**Clostridioides difficile CD630_28420, Nitrilase (Carbon-nitrogen hydrolase)**

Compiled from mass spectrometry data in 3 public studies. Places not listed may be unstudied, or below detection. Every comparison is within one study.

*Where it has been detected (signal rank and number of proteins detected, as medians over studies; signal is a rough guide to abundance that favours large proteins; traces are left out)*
- cultured cells (Clostridioides difficile with Agathobacter rectalis) — rank 47 of 1700 (1 study)
- cultured cells — rank 290 of 1600 (3 studies, 77 to 450)

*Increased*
- Clostridioides difficile 630 grown anaerobically in mGAM medium | co-culture with Agathobacter rectalis vs mono-culture | 1.6-fold (n=4)